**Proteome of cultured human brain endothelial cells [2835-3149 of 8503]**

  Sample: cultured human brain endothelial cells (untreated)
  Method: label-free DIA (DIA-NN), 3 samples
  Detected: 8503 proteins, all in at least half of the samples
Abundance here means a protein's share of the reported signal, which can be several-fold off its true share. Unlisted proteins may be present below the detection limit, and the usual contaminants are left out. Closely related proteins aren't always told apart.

  SLFN5: 35 ppm
  USP8: 35 ppm
  TEX264: 34 ppm
  SERF2: 34 ppm
  UBE2G1: 34 ppm
  SLC43A3: 34 ppm
  IVD: 34 ppm
  RBM10: 34 ppm
  FHL1: 34 ppm
  RPF2: 34 ppm
  SMTN: 34 ppm
  CRELD2: 34 ppm
  DUSP12: 34 ppm
  MRPS15: 34 ppm
  NRBP1: 34 ppm
  SNX5: 34 ppm
  MPHOSPH10: 34 ppm
  STAT5A/STAT5B: 34 ppm
  ABCF3: 34 ppm
  CLPX: 34 ppm
  ATP6V0A1: 34 ppm
  ZC3HAV1L: 34 ppm
  TKFC: 34 ppm
  SDAD1: 34 ppm
  MRPL28: 34 ppm
  MPG: 34 ppm
  FOXK1: 34 ppm
  DCK: 34 ppm
  POGLUT3: 34 ppm
  CLIP2: 34 ppm
  MRE11: 34 ppm
  NOL9: 34 ppm
  ATXN2: 34 ppm
  OXA1L: 34 ppm
  LPCAT1: 34 ppm
  AP1G2: 34 ppm
  PUM3: 34 ppm
  UTP4: 34 ppm
  UTP14A: 34 ppm
  LCMT1: 34 ppm
  LARP4: 34 ppm
  SNX27: 34 ppm
  ERMP1: 34 ppm
  LRCH3: 34 ppm
  FADS2: 34 ppm
  DRG2: 34 ppm
  RPL22L1: 34 ppm
  MRPL24: 34 ppm
  VPS37A: 34 ppm
  BST2: 34 ppm
  PSMG2: 34 ppm
  ZNF318: 34 ppm
  SAAL1: 34 ppm
  SNX18: 33 ppm
  RNF181: 33 ppm
  GOSR2: 33 ppm
  IDI1: 33 ppm
  PIGS: 33 ppm
  CBL: 33 ppm
  LSM5: 33 ppm
  OGA: 33 ppm
  BABAM2: 33 ppm
  POLDIP2: 33 ppm
  SPAG9: 33 ppm
  PCK2: 33 ppm
  SMARCA4: 33 ppm
  SUMF1: 33 ppm
  STAM: 33 ppm
  UBE4A: 33 ppm
  MRPL53: 33 ppm
  MRPS27: 33 ppm
  NDUFB7: 33 ppm
  CDK9: 33 ppm
  EMC3: 33 ppm
  PBK: 33 ppm
  SELENBP1: 33 ppm
  VPS26B: 33 ppm
  RFC5: 33 ppm
  COMMD10: 33 ppm
  SIGMAR1: 33 ppm
  SENP3: 33 ppm
  PRKRA: 33 ppm
  ITGB5: 33 ppm
  SIRPA: 33 ppm
  MKLN1: 33 ppm
  MAN2C1: 33 ppm
  DDX19B: 33 ppm
  VMP1: 33 ppm
  VPS28: 33 ppm
  FHIP2A: 33 ppm
  DAG1: 33 ppm
  CHMP6: 33 ppm
  SAP30BP: 33 ppm
  NELFCD: 33 ppm
  POGLUT1: 33 ppm
  MCMBP: 33 ppm
  PYCR2: 33 ppm
  DDRGK1: 33 ppm
  GSDME: 33 ppm
  GRAMD1C: 33 ppm
  BCAP29: 33 ppm
  CLDN5: 33 ppm
  POLR1D: 33 ppm
  MRPS18B: 33 ppm
  SLC44A1: 33 ppm
  NOL6: 33 ppm
  TBL2: 33 ppm
  TBCE: 33 ppm
  MPI: 33 ppm
  MTA1: 33 ppm
  CFDP1: 33 ppm
  KIF13A: 32 ppm
  SEPTIN6: 32 ppm
  SNAP91/PICALM: 32 ppm
  SLC7A1: 32 ppm
  DOHH: 32 ppm
  RAD50: 32 ppm
  FKBP7: 32 ppm
  WLS: 32 ppm
  DNAJC2: 32 ppm
  COMMD8: 32 ppm
  CTPS2: 32 ppm
  ABCB8: 32 ppm
  MTMR2: 32 ppm
  RFTN1: 32 ppm
  VPS11: 32 ppm
  VPS26C: 32 ppm
  ASCC2: 32 ppm
  CNPY4: 32 ppm
  TRRAP: 32 ppm
  PAXX: 32 ppm
  FGF2: 32 ppm
  AHCYL1: 32 ppm
  RETREG3: 32 ppm
  AGFG1: 32 ppm
  DAPK3: 32 ppm
  ROCK2: 32 ppm
  MSRB3: 32 ppm
  ZNF638: 32 ppm
  M6PR: 32 ppm
  NUP58: 32 ppm
  GUK1: 32 ppm
  THSD4: 32 ppm
  MSH2: 32 ppm
  SMNDC1: 32 ppm
  MRPS24: 32 ppm
  ACTBL2: 32 ppm
  NRCAM: 32 ppm
  TRAK1: 32 ppm
  SNAPIN: 32 ppm
  ARGLU1: 32 ppm
  PKN2: 32 ppm
  MKI67: 32 ppm
  FNDC3A: 32 ppm
  UBR5: 32 ppm
  TGFB1: 32 ppm
  SH3KBP1: 32 ppm
  ARFGEF1: 32 ppm
  LMAN2L: 32 ppm
  RRM2B: 32 ppm
  SETD3: 32 ppm
  SYNJ2: 32 ppm
  GTF3C5: 32 ppm
  DCTD: 32 ppm
  LRBA: 32 ppm
  ELP1: 32 ppm
  SYAP1: 32 ppm
  YAP1: 32 ppm
  SNAP29: 32 ppm
  PURB: 32 ppm
  SMARCC2: 32 ppm
  POLR1C: 32 ppm
  ETV6: 32 ppm
  MRPL4: 32 ppm
  CWF19L1: 32 ppm
  CDK2: 32 ppm
  ACOX3: 32 ppm
  CD2BP2: 32 ppm
  NIPSNAP3A: 32 ppm
  SERPINB2: 32 ppm
  TRAPPC2L: 31 ppm
  TPMT: 31 ppm
  DNAJB6: 31 ppm
  CAMK2G: 31 ppm
  UBE2L6: 31 ppm
  VPS51: 31 ppm
  DIAPH2: 31 ppm
  GOLIM4: 31 ppm
  RIPOR1: 31 ppm
  GNB4: 31 ppm
  STX4: 31 ppm
  LAS1L: 31 ppm
  BUD31: 31 ppm
  STRN4: 31 ppm
  GOLGA3: 31 ppm
  GNL2: 31 ppm
  ATXN3: 31 ppm
  DESI1: 31 ppm
  GMPR: 31 ppm
  PHAX: 31 ppm
  COL1A2: 31 ppm
  HOOK3: 31 ppm
  NUDCD2: 31 ppm
  EIF2D: 31 ppm
  CHD1L: 31 ppm
  METTL26: 31 ppm
  AASS: 31 ppm
  MFN2: 31 ppm
  WDR82: 31 ppm
  NMD3: 31 ppm
  LARP4B: 31 ppm
  NUFIP2: 31 ppm
  FAM120B: 31 ppm
  PRRC2B: 31 ppm
  AGPAT5: 31 ppm
  STX8: 31 ppm
  ROMO1: 31 ppm
  DIMT1: 31 ppm
  PLSCR3: 31 ppm
  LYPLAL1: 31 ppm
  PPP1R13L: 31 ppm
  CCDC25: 31 ppm
  XPO7: 31 ppm
  CTTNBP2NL: 31 ppm
  MEAK7: 31 ppm
  USP15: 31 ppm
  DHFR: 31 ppm
  RBM42: 31 ppm
  STX5: 31 ppm
  ANGPTL4: 31 ppm
  UCKL1: 31 ppm
  PPP1R8: 31 ppm
  CTIF: 31 ppm
  RFC2: 31 ppm
  POLR1A: 31 ppm
  CPTP: 31 ppm
  CCDC86: 31 ppm
  MAP2K3: 31 ppm
  SPECC1L: 31 ppm
  C11orf54: 30 ppm
  SLC17A5: 30 ppm
  THOC6: 30 ppm
  TSNAX: 30 ppm
  ACVRL1: 30 ppm
  SCRIB: 30 ppm
  IFT27: 30 ppm
  EXOC5: 30 ppm
  CPNE2: 30 ppm
  VPS33A: 30 ppm
  ISOC2: 30 ppm
  NOC4L: 30 ppm
  TRAPPC5: 30 ppm
  SRGAP2: 30 ppm
  STAT6: 30 ppm
  WIPF2: 30 ppm
  TIMM23: 30 ppm
  PARVB: 30 ppm
  LGALS8: 30 ppm
  DNMBP: 30 ppm
  TIMM9: 30 ppm
  DDX3Y: 30 ppm
  EPHB4: 30 ppm
  ATP13A1: 30 ppm
  GNPDA2: 30 ppm
  WASH6P: 30 ppm
  KGD4: 30 ppm
  CNTNAP3B/CNTNAP3: 30 ppm
  GGCX: 30 ppm
  HSPA14: 30 ppm
  UNC119: 30 ppm
  RSRC2: 30 ppm
  FTO: 30 ppm
  PTDSS1: 30 ppm
  SMPD4: 30 ppm
  B4GALT1: 30 ppm
  SNRNP27: 30 ppm
  H1-1: 30 ppm
  PLA2G15: 30 ppm
  LARS2: 30 ppm
  NOLC1: 30 ppm
  REPS1: 30 ppm
  UBAP1: 30 ppm
  SSU72: 30 ppm
  TMX2: 30 ppm
  UACA: 30 ppm
  DHRS1: 30 ppm
  ELP3: 30 ppm
  MARCHF5: 30 ppm
  NFKB1: 30 ppm
  KANK3: 30 ppm
  KIF13B: 30 ppm
  MATN2: 30 ppm
  EXOSC10: 30 ppm
  SHROOM4: 30 ppm
  TEX10: 30 ppm
  MTCH1: 30 ppm
  ECHDC1: 30 ppm
  NBAS: 30 ppm
  TXN2: 30 ppm
  UBXN7: 30 ppm
  CPSF1: 30 ppm
  TNFRSF10B: 30 ppm
  RABL6: 30 ppm
  ARID4B: 29 ppm
  ROCK1: 29 ppm
  GTF2F2: 29 ppm
  SMARCC1: 29 ppm
  SMAGP: 29 ppm
  USP48: 29 ppm
  XAB2: 29 ppm
  WASHC5: 29 ppm
  TUBGCP2: 29 ppm
  NAA25: 29 ppm
  RNF31: 29 ppm
  GATAD2A: 29 ppm